CYP20A1 (Cytochrome P450 20A1), Homo sapiens (entries 1 to 269 of 539)

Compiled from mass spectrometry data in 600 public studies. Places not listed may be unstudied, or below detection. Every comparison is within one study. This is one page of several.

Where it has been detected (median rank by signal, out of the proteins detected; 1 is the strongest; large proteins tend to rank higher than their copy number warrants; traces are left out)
- OECM-1 cells | rank 320 of 6700 (1 study)
- patient-derived tumoroids | rank 660 of 6600 (1 study)
- head and neck squamous cell carcinoma tumor | rank 930 of 9200 (1 study)
- HEK293T cells (Homo sapiens with Severe acute respiratory syndrome coronavirus 2) | rank 950 of 5200 (1 study)
- oocytes | rank 590 of 1900 (1 study)
- mesangial cells | rank 1200 of 6800 (1 study)
- proximal tubular epithelial cells | rank 1300 of 6400 (1 study)
- germinal vesicle oocytes | rank 1300 of 6000 (1 study)
- liver spheroids | rank 1300 of 5900 (1 study)
- Huh7 cells (Homo sapiens with MERS coronavirus) | rank 1500 of 6900 (1 study)
- liver sinusoidal endothelial cells | rank 1500 of 6800 (1 study)
- N/TERT-1 keratinocytes | rank 1500 of 6900 (1 study)
- neural stem cells | rank 1700 of 8400 (2 studies, 1200 to 2300)
- skin-derived mast cells | rank 1200 of 4100 (1 study)
- bone marrow mesenchymal stem cells | rank 1700 of 7100 (1 study)
- hepatic stellate cells | rank 1600 of 6400 (1 study)
- ARPE-19 cells | rank 1800 of 8300 (1 study)
- Huh7 cells (Homo sapiens with Severe acute respiratory syndrome coronavirus 2) | rank 1800 of 7600 (1 study)
- kidney tubulointerstitium | rank 1700 of 6800 (1 study)
- osteoblasts | rank 1700 of 7100 (1 study)
- testis | rank 1600 of 5700 (1 study)
- 2-cell embryo | rank 1700 of 6100 (1 study)
- bladder cancer cell lines | rank 1500 of 4900 (1 study)
- exocrine pancreas | rank 1700 of 5800 (2 studies, 1500 to 1800)
- Hs 578T cells | rank 1700 of 5800 (1 study)
- RH36 cells | rank 1400 of 4300 (1 study)
- NCI-H660 cells | rank 2200 of 9500 (1 study)
- hepatocytes | rank 1400 of 3800 (6 studies, 770 to 2000)
- bile duct | rank 1500 of 4600 (1 study)
- Huh7 cells (Homo sapiens with SARS coronavirus) | rank 1800 of 6500 (1 study)
- pancreas | rank 1800 of 6200 (3 studies, 1700 to 2700)
- Huh7 cells | rank 2000 of 7500 (8 studies, middle half 1600 to 2600)
- LNCaP AI cells | rank 1900 of 6700 (1 study)
- kidney tubular epithelial cells | rank 2200 of 9200 (1 study)
- liver | rank 1600 of 4800 (17 studies, middle half 1400 to 2500)
- cultured cancer cells | rank 2200 of 8300 (1 study)
- fibroblasts (Homo sapiens with Murine respirovirus) | rank 2100 of 7300 (1 study)
- mitral valve | rank 1300 of 3000 (1 study)
- A549-ACE2 cells (Homo sapiens with Severe acute respiratory syndrome coronavirus 2) | rank 2000 of 6300 (1 study)
- A549-ACE2 cells | rank 2000 of 6300 (1 study)
- jejunal enterocytes | rank 2000 of 6200 (1 study)
- adrenal gland | rank 2000 of 6300 (3 studies, 960 to 2300)
- craniopharyngioma | rank 1500 of 3600 (1 study)
- peripheral blood mononuclear cells | rank 2000 of 6100 (4 studies, 1200 to 3600)
- nasal mucosa | rank 1600 of 4000 (1 study)
- exocrine pancreas parenchyma | rank 2000 of 5900 (1 study)
- pleura | rank 1900 of 5500 (1 study)
- AML blasts | rank 2000 of 5800 (2 studies, 1900 to 2000)
- pancreatic tumor | rank 2400 of 8200 (2 studies, 1700 to 3100)
- mammary xenograft tumor (Homo sapiens with Mus musculus) | rank 2400 of 8100 (1 study)
- temporal artery | rank 1700 of 4200 (1 study)
- colorectal cancer organoids | rank 2100 of 6200 (3 studies, 260 to 2300)
- 1321N1 cells | rank 2800 of 11000 (1 study)
- primary hepatocytes | rank 2000 of 5400 (2 studies, 1700 to 2300)
- granulosa cells | rank 1800 of 4600 (3 studies, 1400 to 2300)
- SK-MEL-28 cells | rank 2300 of 7000 (2 studies, 1700 to 2900)
- LS180 cells | rank 2900 of 11000 (1 study)
- THP-1 macrophages (Homo sapiens with Vaccinia virus) | rank 2300 of 7200 (1 study)
- occipital artery | rank 1800 of 4200 (1 study)
- U-87 MG cells | rank 2400 of 7900 (2 studies, 2000 to 2900)
- iPSC-derived microglia | rank 2300 of 6700 (2 studies, 1400 to 3100)
- 451Lu cells | rank 1800 of 4000 (1 study)
- thoracic aorta | rank 2300 of 6800 (1 study)
- iPSC-derived macrophages | rank 2400 of 7200 (2 studies, 2100 to 2700)
- CD4+ CAR-T cells | rank 2000 of 5100 (1 study)
- articular chondrocytes | rank 2400 of 7200 (1 study)
- retinal pigment epithelium | rank 2400 of 7100 (1 study)
- NCI-H929 cells | rank 2600 of 8500 (1 study)
- RD cells | rank 2500 of 7700 (2 studies, 1800 to 3200)
- SNU-423 cells | rank 2300 of 6600 (1 study)
- glioblastoma stem cells | rank 1400 of 2500 (1 study)
- MCF7 and T47D cells | rank 2500 of 7400 (1 study)
- fibroblasts (Homo sapiens with Human betaherpesvirus 5) | rank 2400 of 6900 (1 study)
- synovial membrane | rank 2400 of 7000 (1 study)
- C3A cells | rank 1700 of 3400 (1 study)
- skin fibroblasts | rank 2200 of 5700 (3 studies, 1000 to 5000)
- LX-2 cells | rank 2500 of 7300 (2 studies, 1600 to 3400)
- kidney | rank 1900 of 4200 (4 studies, 1800 to 3500)
- pancreatic islets | rank 2200 of 5800 (2 studies, 1900 to 2600)
- adrenal medulla | rank 1400 of 2400 (1 study)
- lung tumor | rank 2400 of 6600 (3 studies, 2000 to 3200)
- bronchoalveolar lavage fluid | rank 2000 of 4600 (1 study)
- iPSC-derived endothelial cells | rank 2400 of 6700 (1 study)
- LS1034 cells | rank 2600 of 7900 (1 study)
- kidney cortex | rank 2000 of 4600 (2 studies, 1800 to 2300)
- astrocytes (Homo sapiens with Human immunodeficiency virus 1 with Severe acute respiratory syndrome coronavirus 2) | rank 2200 of 5600 (1 study)
- cultured breast cell line | rank 2500 of 6900 (1 study)
- HepG2 cells | rank 2500 of 6700 (17 studies, middle half 1700 to 3000)
- 293T cells | rank 2600 of 7600 (1 study)
- placenta barrier model | rank 2500 of 7000 (1 study)
- BT-20 cells | rank 2300 of 6000 (2 studies, 2000 to 2700)
- monocyte-derived macrophages | rank 2100 of 5000 (8 studies, middle half 1900 to 2600)
- CD4+CCR6+ T cells | rank 2100 of 5000 (1 study)
- HFF cells infected with parasites (Toxoplasma gondii with Homo sapiens) | rank 1900 of 4000 (1 study)
- dermal lymphatic endothelial cells | rank 2100 of 4600 (1 study)
- CD4+ T cells | rank 2700 of 7700 (2 studies, 1900 to 3500)
- 293T cells (Homo sapiens with Severe acute respiratory syndrome coronavirus 2) | rank 2700 of 7600 (1 study)
- ovarian clear cell carcinoma cells | rank 2400 of 6100 (1 study)
- fibroblasts | rank 2500 of 6800 (5 studies, 1200 to 3000)
- Hep3B2.1-7 cells | rank 2500 of 6600 (1 study)
- meibomian gland carcinoma cells | rank 1900 of 3800 (1 study)
- intestinal organoid monolayers (Homo sapiens with microbial community) | rank 2500 of 6300 (1 study)
- HFFF-TERT fibroblasts | rank 2600 of 6900 (2 studies, 2200 to 3000)
- dermal microvascular endothelial cells | rank 2600 of 6700 (2 studies, 1300 to 3800)
- NB1 cells | rank 2900 of 8300 (2 studies, 2100 to 3600)
- HFFF-TERT fibroblasts (Homo sapiens with Vaccinia virus) | rank 2600 of 6900 (2 studies, 2300 to 3000)
- colon mucosa | rank 2100 of 4600 (2 studies, 1900 to 2400)
- HSMM-C3 cells | rank 2000 of 4100 (1 study)
- microglia | rank 2700 of 7200 (1 study)
- valve interstitial cells | rank 2800 of 7600 (1 study)
- iPSC-derived astrocytes (Homo sapiens with JC polyomavirus) | rank 2800 of 7600 (1 study)
- jejunal mucosa | rank 2600 of 6400 (1 study)
- THP-1 macrophages | rank 2400 of 5600 (4 studies, 1500 to 3300)
- giant cell tumor of bone cells | rank 2700 of 7000 (1 study)
- urothelial tumoroids | rank 2000 of 3800 (1 study)
- urothelial tumor cells | rank 2000 of 3700 (1 study)
- colorectal tumor | rank 2900 of 8000 (2 studies, 2300 to 3500)
- bone marrow mesenchymal stromal cells | rank 2300 of 4800 (2 studies, 1800 to 2800)
- memory T cells | rank 2400 of 5500 (1 study)
- AsPC-1 cells | rank 2700 of 6700 (1 study)
- thyroid gland | rank 2100 of 4000 (1 study)
- astrocytes (Homo sapiens with Severe acute respiratory syndrome coronavirus 2) | rank 2500 of 5600 (1 study)
- astrocytes | rank 2500 of 5600 (1 study)
- sperm | rank 2400 of 5000 (4 studies, 1600 to 3000)
- hepatocyte spheroids | rank 2000 of 3400 (2 studies, 1700 to 2200)
- SW1463 cells | rank 3100 of 8600 (1 study)
- prostate cancer organoids | rank 2800 of 7100 (1 study)
- mature monocyte-derived dendritic cells (Homo sapiens with human herpesvirus 2) | rank 2100 of 3800 (1 study)
- cervical squamous cell carcinoma cells | rank 2700 of 6300 (1 study)
- chronic lymphocytic leukemia cells | rank 2100 of 3800 (3 studies, 2100 to 2500)
- monocytes | rank 1800 of 2800 (1 study)
- skeletal muscle myotubes | rank 1900 of 3300 (1 study)
- KM12L4a cells | rank 2500 of 5600 (1 study)
- bone marrow stromal stem cells | rank 2100 of 3700 (1 study)
- monocyte-derived mature dendritic cells (Homo sapiens with Human alphaherpesvirus 2) | rank 2100 of 3900 (1 study)
- KBM-7 cells | rank 3000 of 7500 (1 study)
- ileum | rank 2100 of 3500 (1 study)
- HT-1080 cells | rank 3200 of 8500 (2 studies, 3000 to 3400)
- enteroids | rank 2800 of 6300 (1 study)
- A673 cells | rank 2700 of 5900 (2 studies, 1600 to 3800)
- iPSC-derived neural cells | rank 3200 of 8300 (1 study)
- femoral artery | rank 2100 of 3600 (1 study)
- 1BR3-hTERT cells | rank 3000 of 7400 (1 study)
- 143B cells | rank 2400 of 4500 (1 study)
- skin tumor | rank 2800 of 6500 (1 study)
- WM239A cells | rank 3000 of 7200 (1 study)
- HFFF-TERT fibroblasts (Homo sapiens with Human betaherpesvirus 5) | rank 2900 of 7000 (2 studies, 2600 to 3300)
- CD34+ bone marrow cells | rank 2300 of 4100 (1 study)
- leukemic stem/progenitor cells | rank 3100 of 7800 (1 study)
- platelets | rank 2100 of 3500 (4 studies, 1700 to 2600)
- intestinal epithelial cell monolayers | rank 2600 of 5500 (1 study)
- monocyte-derived mature dendritic cells (Homo sapiens with Human alphaherpesvirus 1) | rank 2200 of 3900 (1 study)
- PSN1 cells | rank 3300 of 8900 (1 study)
- HMy2.C1R cells | rank 3100 of 7700 (1 study)
- lung | rank 2700 of 5800 (5 studies, 1900 to 3200)
- induced regulatory T cells | rank 2100 of 3500 (1 study)
- adipose tissue mast cells | rank 1900 of 3000 (1 study)
- iris | rank 1900 of 2800 (1 study)
- skin mast cells | rank 1900 of 2900 (1 study)
- A2780 cells | rank 3100 of 7600 (2 studies, 2400 to 3800)
- skin | rank 2500 of 5100 (2 studies, 1800 to 3300)
- D283 Med cells | rank 3500 of 9600 (1 study)
- macrophages | rank 2200 of 3600 (2 studies, 2000 to 2300)
- bone marrow mesenchymal progenitor cells | rank 2100 of 3500 (1 study)
- THP-1 cells | rank 2800 of 6100 (8 studies, middle half 2600 to 3500)
- induced hepatocytes | rank 2800 of 5900 (1 study)
- CuFi-5 cells | rank 2200 of 3700 (1 study)
- BLM cells | rank 3200 of 7700 (1 study)
- osteosarcoma cells | rank 3000 of 7100 (1 study)
- AC16 cells | rank 2900 of 6500 (2 studies, 2700 to 3100)
- LNCaP cells | rank 2900 of 6300 (3 studies, 2500 to 4200)
- placental villi | rank 2100 of 3200 (1 study)
- endothelial cells | rank 2400 of 4300 (1 study)
- peripheral blood leukemia cells | rank 2700 of 5600 (3 studies, 2400 to 3000)
- monocytes (Homo sapiens with Zika virus) | rank 1900 of 2800 (1 study)
- DKFZ-BT66 cells | rank 2800 of 5700 (1 study)
- dermal fibroblasts | rank 2800 of 5700 (7 studies, 1700 to 3700)
- SNU-C5 cells (Homo sapiens with Escherichia coli) | rank 3500 of 9100 (1 study)
- iPSC-derived retinal pigment epithelium | rank 3200 of 7600 (1 study)
- MDA-MB-231-LM2 cells | rank 2800 of 5600 (1 study)
- monocyte-derived mature dendritic cells | rank 2300 of 3900 (1 study)
- mobilized peripheral blood CD34+ cells | rank 3400 of 8300 (1 study)
- melanoma | rank 3200 of 7300 (1 study)
- bone marrow plasma cells | rank 2600 of 4900 (2 studies, 1800 to 3400)
- iPSC-derived cardioids | rank 2500 of 4600 (1 study)
- hESC-derived organoids | rank 3200 of 7200 (1 study)
- DKFZ-BT40 cells | rank 2800 of 5600 (1 study)
- foreskin fibroblasts | rank 3200 of 7200 (1 study)
- breast | rank 3200 of 7300 (1 study)
- SK-MEL-2 cells | rank 3100 of 6600 (1 study)
- colon submucosa/wall | rank 2100 of 3000 (1 study)
- placental villi (Homo sapiens with Zika virus) | rank 2100 of 3200 (1 study)
- HepAD38 cells | rank 2500 of 4400 (1 study)
- HCCLM3 cells | rank 2900 of 5800 (1 study)
- OV231 cells | rank 3200 of 7200 (1 study)
- AML cells | rank 2900 of 6000 (3 studies, 2100 to 4600)
- GAMG cells | rank 3200 of 7000 (2 studies, 2300 to 4100)
- pheochromocytoma cells | rank 2300 of 3600 (1 study)
- right atrial appendage | rank 2400 of 3900 (1 study)
- Caco-2 cells (Homo sapiens with Severe acute respiratory syndrome coronavirus 2) | rank 3000 of 6300 (2 studies, 3000 to 3100)
- induced pluripotent stem cells | rank 3400 of 7700 (12 studies, middle half 3100 to 3800)
- Calu-3 cells (Homo sapiens with Severe acute respiratory syndrome coronavirus 2) | rank 3300 of 7400 (3 studies, 3100 to 3700)
- T cells | rank 2600 of 4600 (2 studies, 2100 to 3100)
- 22Rv1 cells | rank 3200 of 6700 (3 studies, 1900 to 4200)
- gastric cancer cell lines | rank 3300 of 7500 (1 study)
- synovial fibroblasts | rank 3000 of 6000 (1 study)
- pancreatic stroma | rank 2800 of 5300 (1 study)
- naive pluripotent stem cells | rank 2500 of 4300 (1 study)
- soleus muscle | rank 2900 of 5800 (1 study)
- COR-L24 cells | rank 3600 of 8500 (1 study)
- iPSC-derived neuronal cells | rank 3400 of 7600 (1 study)
- neuroepithelial stem cells | rank 2200 of 3200 (1 study)
- cholangiocytes | rank 3400 of 7500 (1 study)
- kidney organoids | rank 2500 of 4200 (1 study)
- LGG275 astrocytoma cells | rank 2800 of 5300 (1 study)
- SNU-387 cells | rank 3100 of 6300 (2 studies, 3100 to 3200)
- K029A cells | rank 3200 of 6600 (1 study)
- SNU-C5 cells | rank 3500 of 8000 (1 study)
- diffuse intrinsic pontine glioma cells | rank 2400 of 3800 (1 study)
- breast tumor | rank 3000 of 5800 (2 studies, 2400 to 3600)
- Calu-3 cells | rank 3400 of 7400 (2 studies, 3100 to 3700)
- naive T cells | rank 2900 of 5400 (1 study)
- jejunal enteroids | rank 3200 of 6700 (1 study)
- A549-hACE2 cells (Homo sapiens with Severe acute respiratory syndrome coronavirus 2) | rank 3200 of 6700 (1 study)
- A549 cells (Homo sapiens with Influenza A virus) | rank 3700 of 8800 (2 studies, 3500 to 4000)
- pericytes | rank 3200 of 6500 (1 study)
- ovarian tumor | rank 3400 of 7300 (3 studies, 2500 to 3500)
- MM.1S cells | rank 3100 of 5900 (5 studies, 2300 to 3800)
- A549-hACE2 cells | rank 3300 of 6700 (1 study)
- glioblastoma | rank 3600 of 8300 (2 studies, 3200 to 4100)
- pancreatic duct-like organoids | rank 2900 of 5200 (2 studies, 1600 to 4200)
- Huh1 cells | rank 3100 of 5900 (2 studies, 2500 to 3700)
- mature monocyte-derived dendritic cells (Homo sapiens with human herpesvirus 1) | rank 2500 of 3800 (1 study)
- MDA-MB-231 cells | rank 3200 of 6400 (13 studies, middle half 2600 to 3600)
- TEX cells | rank 3300 of 6800 (1 study)
- endothelial colony forming cells | rank 3700 of 8300 (1 study)
- keratinocytes | rank 2900 of 4900 (1 study)
- SU.86.86 cells | rank 3600 of 7900 (1 study)
- mature monocyte-derived dendritic cells | rank 2500 of 3800 (1 study)
- CD8+ CAR-T cells | rank 3300 of 6400 (1 study)
- HFF-1 cells (Homo sapiens with Human betaherpesvirus 5) | rank 2900 of 5100 (1 study)
- lung microvascular endothelial cells | rank 2800 of 4600 (1 study)
- fibroblasts (Homo sapiens with human cytomegalovirus) | rank 3300 of 6600 (1 study)
- embryonic stem cells | rank 3500 of 7200 (5 studies, 2700 to 3800)
- HPAC cells | rank 3200 of 6100 (1 study)
- MCF-7 cells | rank 3600 of 7400 (11 studies, middle half 2500 to 4000)
- medulloblastoma | rank 3500 of 7200 (1 study)
- liver metastasis | rank 3500 of 7000 (1 study)
- pancreatic neuroendocrine neoplasm | rank 3500 of 7000 (1 study)
- MDA-MB-468 cells | rank 3400 of 6700 (3 studies, 3100 to 3600)
- myocardium | rank 3200 of 6000 (1 study)
- HFFF-TERT fibroblasts (Homo sapiens with human cytomegalovirus) | rank 3200 of 5800 (1 study)
- stem cell-derived cerebral organoids | rank 3100 of 5600 (1 study)
- Flp-In T-REx 293 cells | rank 3800 of 8300 (1 study)
- blood neutrophils | rank 2800 of 4500 (3 studies, 2400 to 3400)
- HUVEC | rank 3400 of 6500 (5 studies, 2500 to 4400)
- aortic endothelial cells | rank 3300 of 6100 (2 studies, 1800 to 4800)
- left atrium | rank 3100 of 5300 (1 study)
- Caco-2 cells | rank 3000 of 5200 (3 studies, 2800 to 3200)
- blood outgrowth endothelial cells | rank 3900 of 8300 (1 study)
- peripheral blood AML blasts | rank 3100 of 5500 (1 study)
- SK-MEL-147 cells | rank 3800 of 8000 (1 study)
- MV4-11 cells | rank 3600 of 7000 (4 studies, 3300 to 4400)
- BE(2)-C cells | rank 3700 of 7400 (1 study)
- pericytes (Homo sapiens with Human immunodeficiency virus 1 with Severe acute respiratory syndrome coronavirus 2) | rank 3400 of 6500 (1 study)
- TT cells | rank 3800 of 8100 (1 study)
- KYSE-270 cells | rank 3900 of 8300 (1 study)
- SK-BR-3 cells | rank 3200 of 5600 (1 study)
- pancreatic cancer cells | rank 3400 of 6300 (3 studies, 2300 to 3500)